**Homo sapiens MAD1L1 (Mitotic spindle assembly checkpoint protein MAD1) [Q9Y6D9] (entries 1 to 300 of 600)**

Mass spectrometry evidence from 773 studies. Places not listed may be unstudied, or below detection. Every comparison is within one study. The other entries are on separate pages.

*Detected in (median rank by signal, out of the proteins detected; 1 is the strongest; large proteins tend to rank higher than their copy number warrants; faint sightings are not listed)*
- embryoid bodies: no. 280 of 7200 (1 study)
- Hep3B2.1-7 cells: no. 750 of 6600 (1 study)
- MD55A3 cells: no. 860 of 7700 (1 study)
- 1BR3-hTERT cells: no. 870 of 7400 (1 study)
- foreskin fibroblasts: no. 880 of 7200 (1 study)
- KBM-7 cells: no. 930 of 7500 (1 study)
- mesangial cells: no. 980 of 6800 (1 study)
- RC-K8 cells: no. 1100 of 7800 (1 study)
- 1321N1 cells: no. 1300 of 11000 (1 study)
- LN-229 cells: no. 680 of 2900 (1 study)
- NALM-6 cells: no. 1100 of 8100 (1 study)
- OCI-Ly1 cells: no. 1100 of 7900 (1 study)
- MCF7 and T47D cells: no. 1100 of 7400 (1 study)
- SK-MEL-28 cells: no. 1400 of 11000 (1 study)
- Mast97 cells: no. 1300 of 8700 (1 study)
- LNCaP AI cells: no. 1100 of 6700 (1 study)
- HFFF2 cells (Homo sapiens with Human betaherpesvirus 5): no. 1100 of 6800 (1 study)
- TEX cells: no. 1100 of 6800 (1 study)
- iPSC-derived neural cells: no. 1300 of 8300 (1 study)
- GSC456 glioblastoma stem cells: no. 1200 of 7000 (1 study)
- mammary epithelial and breast cancer cell lines: no. 940 of 4300 (1 study)
- MRC-5 cells (Homo sapiens with Simian adenovirus Y25 with Severe acute respiratory syndrome coronavirus 2): no. 1100 of 5900 (1 study)
- NB4 cells: no. 1100 of 6000 (1 study)
- LM2 cells: no. 1300 of 7400 (1 study)
- MAST109 cells: no. 1400 of 8700 (1 study)
- TIG-3 cells: no. 1200 of 6700 (1 study)
- KCNR cells: no. 1400 of 8700 (1 study)
- differentiated neural progenitor cells: no. 1200 of 5900 (1 study)
- HaCaT cells (Homo sapiens with Human alphaherpesvirus 1): no. 1200 of 5800 (1 study)
- 451Lu cells: no. 960 of 4000 (1 study)
- iPSC-derived retinal pigment epithelium: no. 1300 of 7600 (1 study)
- NCI-H929 cells: no. 1400 of 8500 (1 study)
- EBC-1 cells: no. 1100 of 5000 (2 studies, 920 to 1300)
- Huh7 cells (Homo sapiens with MERS coronavirus): no. 1300 of 6900 (1 study)
- giant cell tumor of bone cells: no. 1300 of 7000 (1 study)
- K029A cells: no. 1300 of 6600 (1 study)
- neural stem cells: no. 1500 of 8400 (2 studies, 630 to 2300)
- hESC-derived organoids: no. 1400 of 7200 (1 study)
- iPSC-derived neuronal cells: no. 1400 of 7600 (1 study)
- JJN-3 cells: no. 1500 of 8400 (1 study)
- bone marrow plasma cells: no. 1300 of 5900 (1 study)
- stem cell-derived cerebral organoids: no. 1200 of 5600 (1 study)
- fibroblasts (Homo sapiens with Murine respirovirus): no. 1400 of 7300 (1 study)
- CD34+ hematopoietic stem/progenitor cells: no. 1400 of 7000 (1 study)
- SW620 cells: no. 1400 of 6800 (3 studies, 1300 to 2700)
- OCI-AML5 cells: no. 1300 of 5900 (1 study)
- SD-1 cells: no. 1300 of 5700 (1 study)
- KG-1 cells: no. 1300 of 6000 (1 study)
- iPSC-derived cardioids: no. 1200 of 4600 (1 study)
- EOL-1 cells: no. 1300 of 5900 (1 study)
- tumor: no. 1400 of 6200 (1 study)
- urothelial cells: no. 1500 of 7500 (1 study)
- SNU-C5 cells (Homo sapiens with Escherichia coli): no. 1700 of 9100 (1 study)
- PLB-985 cells: no. 1400 of 5900 (1 study)
- MEL202 R625G-DEG cells: no. 1600 of 7900 (1 study)
- ovarian clear cell carcinoma cells: no. 1400 of 6100 (1 study)
- SIG-M5 cells: no. 1400 of 5800 (1 study)
- PL-21 cells: no. 1400 of 5700 (1 study)
- MM6 cells: no. 1400 of 5900 (1 study)
- cancer cell lines: no. 1600 of 6900 (2 studies, 1300 to 1800)
- HFFF2 cells: no. 1500 of 6700 (1 study)
- RMG-1 cells: no. 950 of 2500 (1 study)
- urothelial cells (Homo sapiens with BK polyomavirus): no. 1600 of 7500 (1 study)
- KM12L4a cells: no. 1400 of 5600 (1 study)
- HEL92.1.7 cells: no. 1400 of 5800 (1 study)
- PNT1A cells: no. 1400 of 5300 (1 study)
- Mono-Mac-6 cells: no. 1500 of 6000 (1 study)
- Burkitt lymphoma tumor: no. 1300 of 4900 (1 study)
- SNU-C5 cells: no. 1700 of 8000 (1 study)
- HLE-B3 cells: no. 1300 of 4600 (1 study)
- LS180 cells: no. 2000 of 11000 (1 study)
- 293T cells: no. 1700 of 7600 (1 study)
- embryonic stem cells: no. 1600 of 7200 (5 studies, 1200 to 3400)
- Ishikawa cells: no. 1600 of 6800 (1 study)
- Ewing sarcoma cells: no. 1700 of 7300 (1 study)
- iPSC-derived astrocytes (Homo sapiens with JC polyomavirus): no. 1700 of 7600 (1 study)
- 293T cells (Homo sapiens with Severe acute respiratory syndrome coronavirus 2): no. 1700 of 7600 (1 study)
- ML-2 cells: no. 1500 of 5800 (1 study)
- SKM-1 cells: no. 1500 of 6000 (1 study)
- pericytes (Homo sapiens with Severe acute respiratory syndrome coronavirus 2): no. 1600 of 6500 (1 study)
- SNU-423 cells: no. 1600 of 6600 (1 study)
- mammary xenograft tumor (Homo sapiens with Mus musculus): no. 1800 of 8100 (1 study)
- Kasumi-1 cells: no. 1400 of 5000 (2 studies)
- HT-1080 cells: no. 1800 of 8500 (2 studies, 1400 to 2300)
- T-ALL cells: no. 1700 of 7500 (1 study)
- iPSC-derived midbrain progenitor cells: no. 1600 of 6700 (1 study)
- KG-1a cells: no. 1600 of 6000 (1 study)
- midbrain organoids: no. 1600 of 6300 (1 study)
- U1 cells (Homo sapiens with Human immunodeficiency virus 1): no. 1600 of 6400 (1 study)
- U937 cells: no. 1500 of 5400 (6 studies, 1000 to 2600)
- VL-17A cells: no. 1600 of 6100 (1 study)
- UT-7 cells: no. 1600 of 5900 (1 study)
- naive pluripotent stem cells: no. 1400 of 4300 (1 study)
- ME-1 cells: no. 1600 of 5800 (1 study)
- KYSE-270 cells: no. 1900 of 8300 (1 study)
- A-498 cells: no. 1800 of 7400 (1 study)
- BT-20 cells: no. 1900 of 8100 (1 study)
- HSMM-C3 cells: no. 1400 of 4100 (1 study)
- luminal progenitor cells: no. 1600 of 5800 (1 study)
- SH-SY5Y cells: no. 1900 of 7500 (12 studies, middle half 1500 to 2800)
- OECM-1 cells: no. 1800 of 6700 (1 study)
- B-ALL cells: no. 920 of 1800 (1 study)
- osteosarcoma cells: no. 1800 of 7100 (1 study)
- A549 cells (Homo sapiens with Simian adenovirus Y25 with Severe acute respiratory syndrome coronavirus 2): no. 1700 of 6400 (1 study)
- pericytes (Homo sapiens with Human immunodeficiency virus 1 with Severe acute respiratory syndrome coronavirus 2): no. 1700 of 6500 (1 study)
- NCI-H23 cells: no. 1600 of 5400 (2 studies, 1100 to 2100)
- SET-2 cells: no. 1700 of 5900 (1 study)
- SU.86.86 cells: no. 1900 of 7900 (1 study)
- hTERT RPE-1 cells: no. 1900 of 7800 (2 studies, 1800 to 2100)
- kidney tubular epithelial cells: no. 2100 of 9200 (1 study)
- OCI-AML2 cells: no. 1500 of 4400 (2 studies, 1400 to 1600)
- skeletal muscle fibers: no. 1300 of 3200 (1 study)
- JeKo-1 cells: no. 1700 of 5500 (1 study)
- bone marrow stromal stem cells: no. 1400 of 3700 (1 study)
- RS4;11 cells: no. 1700 of 5800 (1 study)
- pancreatic neuroendocrine neoplasm: no. 1900 of 7000 (1 study)
- valve interstitial cells: no. 2000 of 7600 (1 study)
- Huh7 cells (Homo sapiens with Severe acute respiratory syndrome coronavirus 2): no. 1700 of 5900 (2 studies, 1600 to 1900)
- Hs 578T cells: no. 1700 of 5600 (2 studies, 830 to 2600)
- HFFF-TERT fibroblasts (Homo sapiens with Human betaherpesvirus 5): no. 1900 of 7000 (2 studies, 1900 to 2000)
- head and neck squamous cell carcinoma tumor: no. 2200 of 9200 (1 study)
- renal proximal tubular epithelial cells: no. 2000 of 7500 (1 study)
- bone marrow mesenchymal stem cells: no. 1700 of 5500 (2 studies, 1600 to 1800)
- induced neurons: no. 2000 of 7600 (3 studies, 720 to 2700)
- mesenchymal stem cells: no. 1900 of 6900 (2 studies, 1900 to 2000)
- iPSC-derived cardiac cells: no. 1900 of 6800 (1 study)
- NCI-H1568 cells: no. 2000 of 7200 (1 study)
- spleen: no. 1300 of 3200 (1 study)
- WM239A cells: no. 2000 of 7200 (1 study)
- peripheral blood mononuclear cells: no. 1800 of 6100 (4 studies, 1600 to 4000)
- A375R cells: no. 1800 of 5600 (1 study)
- NLF cells: no. 1400 of 3600 (1 study)
- astrocytes (Homo sapiens with Human immunodeficiency virus 1 with Severe acute respiratory syndrome coronavirus 2): no. 1800 of 5600 (1 study)
- renal proximal tubular epithelial cells (Homo sapiens with BK polyomavirus): no. 2100 of 7500 (1 study)
- MV4-11 cells: no. 2000 of 6700 (5 studies, 1400 to 3600)
- cervical squamous cell carcinoma cells: no. 1900 of 6300 (1 study)
- MRC-5 cells: no. 1700 of 4700 (2 studies, 1200 to 2100)
- osteoblasts: no. 2100 of 7100 (1 study)
- HL-60 cells: no. 1800 of 5500 (4 studies, 1500 to 3300)
- pericytes: no. 2000 of 6500 (1 study)
- RKO cells: no. 2000 of 6500 (6 studies, 970 to 3200)
- fibroblasts (Homo sapiens with Human betaherpesvirus 5): no. 2000 of 6900 (1 study)
- endothelial colony forming cells: no. 2300 of 8300 (1 study)
- OCI-AML3 cells: no. 1800 of 5200 (2 studies, 1300 to 2200)
- iPSC-derived cardiomyocytes: no. 2300 of 8600 (2 studies, 2200 to 2400)
- OV81.2 cells: no. 2100 of 7200 (1 study)
- lymphoma cell lines: no. 2400 of 9100 (1 study)
- induced pluripotent stem cells: no. 2200 of 7500 (16 studies, middle half 1800 to 2500)
- ERα-CALUX cells: no. 1700 of 4700 (1 study)
- cultured cancer cells: no. 2300 of 8300 (1 study)
- NBL-S cells: no. 1600 of 3900 (1 study)
- SW1990 cells: no. 2100 of 7000 (1 study)
- prostate cancer cells: no. 2300 of 8400 (2 studies, 1300 to 3300)
- stem cell-derived islets: no. 1800 of 4700 (1 study)
- NCI-H292 cells: no. 2000 of 6000 (1 study)
- synovial membrane: no. 2100 of 7000 (1 study)
- A431 cells: no. 2300 of 7900 (3 studies, 2000 to 2900)
- RPMI-8226 cells: no. 2000 of 6200 (2 studies, 1500 to 2600)
- iPSC-derived dopaminergic neurons: no. 2400 of 8800 (1 study)
- CHME3 cells: no. 1600 of 3800 (1 study)
- skin tumor: no. 2100 of 6500 (1 study)
- acute myeloid leukemia cells: no. 1700 of 4300 (1 study)
- HaCaT cells: no. 2200 of 7100 (4 studies, 1200 to 3800)
- Huh7 cells (Homo sapiens with SARS coronavirus): no. 2100 of 6500 (1 study)
- melanoma tumor: no. 1400 of 2700 (1 study)
- OCI cells: no. 1400 of 2900 (1 study)
- 22Rv1 cells: no. 1900 of 5200 (7 studies, 920 to 3400)
- MDA-MB-231 cells: no. 2000 of 5700 (21 studies, middle half 1400 to 2600)
- QBI-293 cells: no. 2200 of 7000 (1 study)
- colon cancer cells: no. 2100 of 6100 (1 study)
- astrocytes (Homo sapiens with Severe acute respiratory syndrome coronavirus 2): no. 2000 of 5600 (1 study)
- MIA PaCa-2 cells: no. 2100 of 6100 (8 studies, middle half 1600 to 2600)
- MDA-MB-468 cells: no. 2100 of 6200 (4 studies, 1800 to 3800)
- OMM2.3 cells: no. 1600 of 3300 (1 study)
- prostate cancer organoids: no. 2300 of 7100 (1 study)
- AML cells: no. 2100 of 5800 (4 studies, 1500 to 2900)
- MM.1S cells: no. 2100 of 5900 (7 studies, 1400 to 3800)
- U2OS cells: no. 2100 of 5900 (16 studies, middle half 1600 to 2800)
- A549 cells (Homo sapiens with Human adenovirus C serotype 5): no. 2100 of 5600 (1 study)
- neural stem cell spheroids: no. 1400 of 2600 (1 study)
- SW480 cells: no. 2300 of 6900 (7 studies, 1300 to 3800)
- SEM cells: no. 2500 of 8100 (1 study)
- DAOY cells: no. 2200 of 5900 (2 studies, 1700 to 2600)
- COR-L24 cells: no. 2600 of 8500 (1 study)
- H460 cells: no. 2300 of 6500 (1 study)
- peripheral blood AML blasts: no. 2100 of 5500 (1 study)
- breast tumor: no. 1900 of 4400 (4 studies, 1600 to 2500)
- hepatocyte spheroids: no. 1600 of 3100 (1 study)
- T2 cells: no. 2000 of 4700 (1 study)
- melanoma: no. 2500 of 7400 (2 studies, 2000 to 2900)
- neurons: no. 2200 of 5800 (1 study)
- K562 cells: no. 2300 of 6500 (18 studies, middle half 2000 to 3100)
- BT-549 cells: no. 2400 of 7000 (3 studies, 1300 to 2400)
- DKFZ-BT66 cells: no. 2200 of 5700 (1 study)
- liver spheroids: no. 2200 of 5900 (1 study)
- medulloblastoma tumor: no. 2600 of 8300 (1 study)
- ABC-1 cells: no. 1700 of 3300 (1 study)
- Calu-3 cells (Homo sapiens with Severe acute respiratory syndrome coronavirus 2): no. 2500 of 7400 (3 studies, 1900 to 3100)
- N/TERT-1 keratinocytes: no. 2400 of 6900 (1 study)
- KM12 cells: no. 2200 of 5500 (2 studies, 2000 to 2300)
- H4 cells: no. 2100 of 5100 (1 study)
- astrocytes: no. 2200 of 5600 (1 study)
- SK-N-BE(2) cells: no. 2400 of 6600 (2 studies, 2200 to 2500)
- exocrine pancreas parenchyma: no. 2300 of 5900 (1 study)
- Flp-In T-REx 293 cells: no. 2700 of 8300 (1 study)
- A549-hACE2 cells (Homo sapiens with Severe acute respiratory syndrome coronavirus 2): no. 2400 of 6700 (1 study)
- T47D cells: no. 2200 of 5300 (4 studies, 1400 to 3200)
- WaGa cells (Homo sapiens with Merkel cell polyomavirus): no. 1900 of 4200 (1 study)
- RD cells: no. 2600 of 7700 (2 studies, 1800 to 3500)
- HFFF-TERT fibroblasts: no. 2500 of 6900 (2 studies, 1200 to 3800)
- AC16 cells (Homo sapiens with Severe acute respiratory syndrome coronavirus 2): no. 2000 of 4400 (1 study)
- GAMG cells: no. 2500 of 7000 (2 studies, 2400 to 2700)
- metastatic pancreatic ductal adenocarcinoma tumor: no. 2500 of 7000 (1 study)
- mobilized peripheral blood CD34+ cells: no. 2700 of 8300 (1 study)
- HFFF-TERT fibroblasts (Homo sapiens with Vaccinia virus): no. 2500 of 6900 (2 studies, 1200 to 3800)
- ARPE-19 cells: no. 2400 of 6600 (2 studies, 1600 to 3300)
- HMC3 cells: no. 2700 of 8100 (2 studies, 2200 to 3200)
- BE(2)-C cells: no. 2600 of 7400 (1 study)
- epithelium overlying fibroblastic foci: no. 1500 of 2500 (1 study)
- thymus: no. 1700 of 3100 (1 study)
- Calu-3 cells: no. 2600 of 7400 (2 studies, 2200 to 3000)
- retinal pigment epithelium: no. 2600 of 7100 (1 study)
- medulloblastoma: no. 2700 of 7700 (2 studies, 2600 to 2800)
- liver sinusoidal endothelial cells: no. 2500 of 6800 (1 study)
- SUM159PT cells: no. 2400 of 6400 (3 studies, 1800 to 2800)
- MO3.13 cells: no. 1700 of 3200 (1 study)
- MCF10A cells: no. 2600 of 7200 (5 studies, 840 to 4000)
- SW480 and SW620 cells: no. 1800 of 3700 (1 study)
- TT cells: no. 2800 of 8100 (1 study)
- MOLM-13 cells: no. 2300 of 5800 (3 studies, 1400 to 3500)
- NB1 cells: no. 2800 of 8300 (2 studies, 1400 to 4200)
- SNU-387 cells: no. 2400 of 6300 (2 studies, 1700 to 3200)
- SaOS-2 cells: no. 2300 of 5400 (2 studies, 1400 to 3100)
- LX-2 cells: no. 2600 of 7300 (2 studies, 2600 to 2700)
- leukemic stem/progenitor cells: no. 2700 of 7800 (1 study)
- hCMEC/D3 cells: no. 2300 of 5500 (2 studies, 1900 to 2700)
- LS1034 cells: no. 2800 of 7900 (1 study)
- UPMD2 cells: no. 1700 of 3200 (1 study)
- lentoid bodies: no. 2900 of 8700 (1 study)
- DKFZ-BT40 cells: no. 2300 of 5600 (1 study)
- MKL-1 cells (Homo sapiens with Merkel cell polyomavirus): no. 2000 of 3900 (1 study)
- trophectoderm-like cells: no. 2900 of 8600 (1 study)
- double-positive cells: no. 2400 of 5800 (1 study)
- A549-hACE2 cells: no. 2600 of 6700 (1 study)
- KMS-34 cells: no. 2100 of 4700 (1 study)
- LNCaP cells: no. 2500 of 6300 (5 studies, 1800 to 4300)
- iPSC-derived myoblasts: no. 2400 of 5700 (1 study)
- D283 Med cells: no. 3100 of 9600 (1 study)
- BLM cells: no. 2800 of 7700 (1 study)
- BxPC-3 cells: no. 1800 of 3400 (2 studies, 1800 to 1900)
- PSN1 cells: no. 3000 of 8900 (1 study)
- H1299 cells: no. 2800 of 7500 (2 studies, 2700 to 2900)
- HEK293 cells: no. 2700 of 6900 (35 studies, middle half 2000 to 3700)
- fibroblasts: no. 2700 of 7000 (4 studies, 1500 to 3100)
- IMR-32 cells: no. 1800 of 3200 (1 study)
- AML blasts: no. 2400 of 5800 (2 studies, 2100 to 2800)
- lung: no. 3000 of 8800 (3 studies, 2600 to 3300)
- HCT116 cells: no. 2500 of 6000 (24 studies, middle half 1800 to 3100)
- BJ-5ta cells: no. 2600 of 6400 (1 study)
- ACH-3P cells: no. 1600 of 2600 (1 study)
- A1847 cells: no. 2100 of 4400 (1 study)
- Ramos cells: no. 2600 of 6700 (2 studies, 2100 to 3100)
- Huh7 cells: no. 2800 of 7400 (9 studies, middle half 2400 to 3400)
- H441 cells: no. 2800 of 7600 (3 studies, 2000 to 3900)
- MCF-7 cells: no. 2600 of 6400 (20 studies, middle half 1500 to 2800)
- Jurkat cells: no. 2600 of 6500 (14 studies, middle half 2100 to 2900)
- A549-ACE2 cells (Homo sapiens with Severe acute respiratory syndrome coronavirus 2): no. 2400 of 5700 (3 studies, 1200 to 3700)
- A549-ACE2 cells: no. 2400 of 5700 (3 studies, 1100 to 4000)
- neural progenitor cells: no. 2800 of 7300 (3 studies, 2300 to 2800)
- THP-1 cells (Homo sapiens with Semliki Forest virus): no. 2300 of 4900 (1 study)
- A375 cells: no. 2600 of 6100 (11 studies, middle half 1900 to 2900)
- SW1463 cells: no. 3000 of 8600 (1 study)
- PEO1 cells: no. 2600 of 6300 (1 study)
- BT-474 cells: no. 2600 of 6100 (3 studies, 1500 to 4400)
- umbilical vein endothelial cells: no. 2500 of 5900 (3 studies, 900 to 3100)
- HEK293T cells: no. 2500 of 5700 (36 studies, middle half 2100 to 3200)
- AsPC-1 cells: no. 2400 of 5300 (2 studies, 2300 to 2500)
- EGI-1 cells: no. 2500 of 5800 (1 study)
- fibroblasts (Homo sapiens with human cytomegalovirus): no. 2700 of 6600 (1 study)
- THP-1 cells: no. 2500 of 5900 (13 studies, middle half 2000 to 2800)
- memory T cells: no. 2500 of 5500 (1 study)
- SCC13 cells: no. 2200 of 4400 (1 study)
- colon organoids: no. 2900 of 7500 (1 study)
- CuFi-5 cells: no. 2000 of 3700 (1 study)
- Caco-2 cells: no. 2800 of 6800 (3 studies, 1700 to 3300)
- BeWo b30 cells: no. 2100 of 4000 (1 study)
- SW1710 cells: no. 1700 of 2500 (1 study)
- CD4+CCR6+ T cells: no. 2400 of 5000 (1 study)
- glioma stem cells: no. 2800 of 6800 (2 studies, 2400 to 3200)
- NCI-H1975 cells: no. 3000 of 7900 (1 study)
- peripheral blood leukemia cells: no. 2600 of 5600 (3 studies, 2200 to 2800)
- PeTa cells: no. 2100 of 3700 (1 study)
- H9 embryonic stem cells: no. 2300 of 4600 (1 study)
- iPSC-derived podocytes: no. 2000 of 3400 (1 study)
- LM3 cells: no. 2500 of 5300 (1 study)
- iPSC-derived macrophages: no. 2900 of 7200 (2 studies, 2500 to 3300)
- Capan-2 cells: no. 2400 of 4900 (1 study)
- small airway: no. 1800 of 2600 (1 study)
- Ewing sarcoma xenograft tumors (Homo sapiens with Mus musculus): no. 2600 of 5600 (1 study)
- patient-derived tumoroids: no. 2800 of 6600 (1 study)